fasn-1, Fatty acid synthase in Caenorhabditis elegans [P91871]

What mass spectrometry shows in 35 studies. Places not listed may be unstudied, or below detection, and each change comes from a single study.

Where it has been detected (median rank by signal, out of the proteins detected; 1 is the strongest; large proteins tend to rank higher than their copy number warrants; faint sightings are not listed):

  larva; #26 of 3300 (1 study)
  whole animal; #100 of 4300 (5 studies, 44 to 340)
  young adult; #91 of 3000 (4 studies, 21 to 180)
  embryo; #110 of 1900 (1 study)
  L4 larva; #130 of 1700 (1 study)
  dauer larva; #240 of 3100 (1 study)
  gonad; #240 of 2500 (1 study)
  whole organism; #370 of 3800 (7 studies, 130 to 740)
  germline; #200 of 720 (1 study)
  whole body; #460 of 3300 (8 studies, middle half 320 to 550)
  intestine; #400 of 2100 (1 study)
  whole worm; #400 of 1400 (1 study)
  adult worm; #600 of 2100 (1 study)

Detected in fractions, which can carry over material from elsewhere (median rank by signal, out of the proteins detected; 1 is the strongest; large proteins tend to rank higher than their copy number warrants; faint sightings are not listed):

  whole animal, insoluble fraction; #63 of 3900 (1 study)
  whole-animal lysate, insoluble fraction; #100 of 2700 (1 study)
  whole-animal lysate, soluble fraction; #200 of 4000 (1 study)
  whole animal, polysomes; #240 of 2900 (1 study)

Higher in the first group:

  adult day 5 vs adult day 1 [single whole adult Caenorhabditis elegans worms]: 1.5-fold (n=11)
  L3 larvae (exiting dauer) vs dauer larvae [whole daf-2(e1370) mutant Caenorhabditis elegans larvae]: 6.8-fold (n=3)
  added Sip1 vs no added chaperone [insoluble fraction of lysate from non-synchronized hsp-17 deletion Caenorhabditis elegans heated at 37 °C]: 1.6-fold (n=4)

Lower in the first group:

  UV-B (60 mJ/cm2, 6 h) vs mock treatment [whole L1 larvae of Caenorhabditis elegans (wild type N2)]: 3.9-fold (n=5)
  UV-B (60 mJ/cm2, 6 h) vs mock treatment [whole L1 larvae of Caenorhabditis elegans lin-52(n771) mutants]: 3.6-fold (n=5)
  added Sip1 vs no added chaperone [soluble fraction of lysate from non-synchronized hsp-17 deletion Caenorhabditis elegans heated at 37 °C]: 1.9-fold (n=4)
  added Hsp16.2 vs no added chaperone [insoluble fraction of lysate from non-synchronized hsp-17 deletion Caenorhabditis elegans heated at 37 °C]: 1.6-fold (n=4)
  day 5 vs day 1 of adulthood, wild type [whole adult C. elegans worms]: 2.1-fold (n=4)
  day 15 vs day 1 of adulthood, wild type [whole adult C. elegans worms]: 1.6-fold (n=4)
  daf-2(e1370) vs wild type, both at day 15 of adulthood [whole adult C. elegans worms]: 2.9-fold (n=4)
  200 µg/mL silica nanoparticles vs water mock control [whole 4-day-old adult Caenorhabditis elegans EG1285 unc-47p::GFP GABAergic reporter worms]: 1.9-fold (n=6)
  cisplatin (300 ug/ml, 6 h) vs untreated, in sek-1 mutants [1-day-old adult Caenorhabditis elegans sek-1 mutant worms]: 1.4-fold (n=4)

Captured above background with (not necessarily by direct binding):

  anti-Lys48-linked polyubiquitin IP vs anti-FLAG control IP [immunoprecipitates from wild-type Caenorhabditis elegans at day 5 of adulthood]: quantified only in K48 polyUb IP (n=3)
  Sip1 pull-down vs pre-immune serum control, at 20 °C [antiserum co-immunoprecipitations from lysate of mixed-stage Caenorhabditis elegans worms]: 7.8-fold (n=3)
  Hsp16.2 pull-down vs pre-immune serum control, at 20 °C [antiserum co-immunoprecipitations from lysate of mixed-stage Caenorhabditis elegans worms]: 2.2-fold (n=3)
  SUTU-7::TurboID pull-down vs rab-3 promoter TurboID control pull-down [streptavidin pull-downs from whole-worm lysates of Caenorhabditis elegans]: 10-fold (n=3)
  ENDU-2::EGFP pull-down vs control pull-down [anti-GFP immunoprecipitates from Caenorhabditis elegans animals]: 11-fold (n=2)

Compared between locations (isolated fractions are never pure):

  gonad vs intestine, tissue pooled from five worms [Caenorhabditis elegans]: 4.5-fold higher (n=4)
  gonad vs intestine [Caenorhabditis elegans]: 14-fold higher (n=3)